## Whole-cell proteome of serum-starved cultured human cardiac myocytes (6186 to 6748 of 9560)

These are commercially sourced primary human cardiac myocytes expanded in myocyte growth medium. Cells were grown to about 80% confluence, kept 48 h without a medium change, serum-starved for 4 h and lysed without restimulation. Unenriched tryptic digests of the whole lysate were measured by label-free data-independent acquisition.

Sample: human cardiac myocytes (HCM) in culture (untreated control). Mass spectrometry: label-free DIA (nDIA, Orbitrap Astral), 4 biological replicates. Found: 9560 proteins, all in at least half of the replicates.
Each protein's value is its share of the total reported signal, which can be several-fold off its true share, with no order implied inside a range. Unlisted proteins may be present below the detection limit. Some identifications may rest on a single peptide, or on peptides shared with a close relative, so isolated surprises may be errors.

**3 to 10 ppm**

* AAGAB
* ABCB8
* ABHD4
* ACE
* ACP5
* ACP6
* ACSS1
* ACTR8
* ADAT3
* ADCY6
* ADGRA2
* ADGRL2
* ADPRH
* ADPRM
* AEBP1
* AFTPH
* AHDC1
* AIRIM
* AKR1C2
* ALKBH2
* ALMS1
* ANKRD44
* ANKRD50
* ANXA9
* AP5M1
* AP5S1
* APBB2
* APH1B
* APLF
* ARHGAP21
* ARID5B
* ARL15
* ARLN
* ARMH3
* ASB6
* ASXL2
* ATCAY
* ATF2
* ATF7
* ATP5MC2
* BACE1
* BACH1
* BAG1
* BAZ1A
* BBLN
* BBS9
* BBX
* BCL9L
* BLOC1S6
* BLTP3A
* BLZF1
* BNC1
* BNIP3L
* BOK
* BORCS6
* BORCS7
* BRD2
* BTD
* BUD13
* C19orf12
* C1orf50
* C2CD2
* C4orf33
* C5orf22
* C7orf25
* CABLES1
* CACUL1
* CAMKMT
* CBR4
* CC2D2A
* CCNB1
* CCNH
* CD200
* CDC20
* CDC25C
* CDC26
* CDC42EP3
* CDH6
* CDK13
* CDYL
* CEBPD
* CENPV
* CERS4
* CERS6
* CFAP410
* CFAP91
* CHCHD4
* CIAO3
* CLASRP
* CLK2
* CNNM3
* COL11A1
* CORO2A
* COX11
* CPA4
* CPNE2
* CRADD
* CRELD1
* CRLF3
* CROT
* CSNK1G1
* CSNK1G2
* CTCF
* CUEDC2
* CXXC1
* CYP2U1
* CYREN
* CYTH3
* DCAF6
* DCLK3
* DCP1B
* DCUN1D3
* DDHD1
* DENND10
* DENND4A
* DENND5A
* DEPTOR
* DNAH7
* DNAL4
* DNTTIP1
* DPAGT1
* DPH1
* DPY19L3
* DPY19L4
* DTWD1
* DUS3L
* DXO
* DYRK1A
* E2F4
* EDRF1
* EEF1AKMT2
* EHMT1
* EIF2AK3
* ELAC1
* ELF2
* ERCC1
* ERCC4
* ESS2
* ETFRF1
* EVI5
* EXOG
* EXT1
* EZH2
* F8A1
* FADS3
* FAM118B
* FAM174A
* FAM32A
* FAR2
* FARS2
* FBXL6
* FCHSD1
* FCHSD2
* FEM1B
* FER
* FER1L4
* FERRY3
* FGD1
* FGFR3
* FHIP1B
* FKBP1B
* FKRP
* FOXJ3
* FPGT
* GALNT4
* GALNT5
* GATC
* GCSH
* GIGYF1
* GLCE
* GMEB1
* GNB1L
* GNG10
* GNG7
* GNL3L
* GORASP1
* GPATCH1
* GPN2
* GPT2
* GRAMD2B
* GSTA4
* GTF2H1
* GTF2H3
* GTF2H5
* GTPBP2
* GTPBP3
* H3C15
* HAUS1
* HAUS2
* HDAC5
* HELLS
* HERPUD1
* HGF
* HHIP
* HIP1R
* HIRIP3
* HMGN2
* HMSD
* HOOK2
* IDS
* IFRD1
* IFT140
* IFT172
* IFT20
* IFT56
* IFT57
* IL13RA2
* IL17RA
* ILRUN
* ING4
* INO80
* IP6K1
* IRAG1
* IRF2
* IRF9
* ITPKC
* ITPRIPL2
* JMY
* JUP
* KANK1
* KATNAL1
* KATNB1
* KBTBD2
* KCNK2
* KCNMA1
* KDM3A
* KDM5D
* KIAA1671
* KIF21A
* KIFC1
* KLHL42
* KRIT1
* KRT3
* L3MBTL3
* LAGE3
* LENG8
* LGALSL
* LIX1L
* LPGAT1
* LRRC1
* LRRC8D
* LYRM2
* LZTR1
* MACIR
* MAFF
* MAGED4
* MAN1C1
* MAP3K9
* MAPKAP1
* MARCHF6
* MARF1
* MAZ
* MBD3
* MBTPS1
* MCAT
* MCUB
* MED10
* MED11
* MED17
* MED18
* MED28
* MED9
* MEF2D
* METTL14
* MFSD8
* MGAT4B
* MID1
* MLLT1
* MMP24OS
* MMS22L
* MOB3A
* MOB3B
* MON1B
* MPP2
* MRAS
* MRGPRF
* MRPL35
* MRPL42
* MRTFA
* MSL1
* MTCL2
* MTERF4
* MTFP1
* MTMR12
* MTMR7
* MTO1
* MTRES1
* MX1
* MYH7
* MYO1G
* MZT2A
* NAB1
* NAF1
* NAP1L5
* NBEA
* NCAPD3
* NCKAP5L
* NCOA4
* NCOA6
* NDFIP1
* NDUFAF1
* NECTIN3
* NEFL
* NEFM
* NEMP1
* NFRKB
* NHERF2
* NID1
* NKAP
* NME6
* NOL12
* NOMO1
* NPRL3
* NR2C2AP
* NRDE2
* NSRP1
* NTAQ1
* NTM
* NUDT11
* NUDT12
* NUDT16L1
* NUP42
* OCC1
* OLFM2
* OLFML2B
* OLFML3
* OSBPL6
* P4HTM
* PAFAH2
* PANK1
* PAPPA
* PARD6G
* PCBP3
* PCDHGB3
* PCDHGC3
* PCTP
* PDE8A
* PDK2
* PDPK1
* PECR
* PEX6
* PFKFB2
* PGBD3
* PGGHG
* PHAF1
* PHF10
* PIK3CB
* PINX1
* PIPSL
* PISD
* PITPNC1
* PLAAT3
* PLCXD3
* PLD2
* PLEKHA1
* PLEKHA2
* PLPP2
* PLXND1
* PMS2
* PNPLA2
* PNPLA4
* POGK
* POLE
* POLR3C
* POLR3D
* POLR3H
* POMGNT1
* POTEF
* POU2F1
* PPP1R37
* PPT2
* PREX1
* PSEN1
* PTCD1
* PTGS2
* PTPMT1
* PTPN13
* PTPRJ
* PTPRM
* PUS7L
* PXMP4
* PYROXD2
* R3HDM1
* RAB3IL1
* RAD54B
* RALGAPA1
* RAMACL
* RANGRF
* RAPGEF6
* RBM45
* RBMXL1
* REL
* RERE
* RFK
* RFX5
* RGP1
* RHBDD1
* RIOK2
* RLIG1
* RNASEH1
* RNGTT
* ROR1
* RPAP2
* RPL26L1
* RPP25L
* RPS4Y1
* RPUSD2
* RRP8
* RSRC2
* SAV1
* SCAF11
* SCARF2
* SCML2
* SCUBE1
* SEC14L1
* SECISBP2L
* SECTM1
* SELENOS
* SEMA4C
* SENP1
* SENP8
* SEPSECS
* SETD2
* SETDB1
* SFRP1
* SFT2D2
* SGPP1
* SHB
* SHTN1
* SIKE1
* SIRPA
* SIRPB1
* SLC16A7
* SLC25A52
* SLC26A11
* SLC26A2
* SLC27A3
* SLC2A10
* SLC2A13
* SLC2A6
* SLC30A6
* SLC35B3
* SLC38A7
* SLC39A11
* SLC39A6
* SLC8B1
* SLC9A6
* SMAD5
* SMARCAL1
* SMARCD1
* SMPDL3A
* SMTN
* SNED1
* SNIP1
* SNUPN
* SNX13
* SNX14
* SNX25
* SPA17
* SPECC1
* SPPL2B
* SRPX
* SSC5D
* ST7
* STIM2
* STK17B
* STK35
* STK38L
* STN1
* STS
* STX2
* SUOX
* SV2A
* SYF2
* SYNPO
* SYS1
* SYT1
* TADA3
* TAF10
* TAF5
* TAF7
* TAPT1
* TARBP1
* TASOR2
* TBP
* TCEAL1
* TCF7L2
* TCTN3
* TDP1
* TECPR2
* TENM4
* TGDS
* TLK1
* TLR3
* TMEM128
* TMEM164
* TMEM177
* TMEM222
* TMEM223
* TMEM259
* TMEM9
* TMT1B
* TNRC6B
* TPST1
* TPST2
* TRAF3IP1
* TRIM11
* TRIM24
* TRIM38
* TRMT13
* TRMU
* TRPC4AP
* TRPS1
* TRPV4
* TRUB2
* TSC1
* TSR2
* TSR3
* TTC19
* TTK
* TUBGCP6
* TULP3
* TUSC1
* TUT4
* UBE3B
* UBTD1
* UBTD2
* UBXN8
* ULK3
* UNG
* UQCC6
* USP36
* UST
* UTP23
* VEZT
* VGLL3
* VPS13B
* WASF3
* WBP4
* WDCP
* WDR19
* WDR54
* WDR73
* WRAP53
* WWC3
* XYLB
* YAF2
* YJU2
* ZBTB10
* ZDHHC7
* ZEB1
* ZFAND2B
* ZFP36L2
* ZFYVE9
* ZMAT2
* ZNF22
* ZNF281
* ZNF318
* ZNF532
* ZNF579
* ZNF787
* ZNF93
* ZNHIT6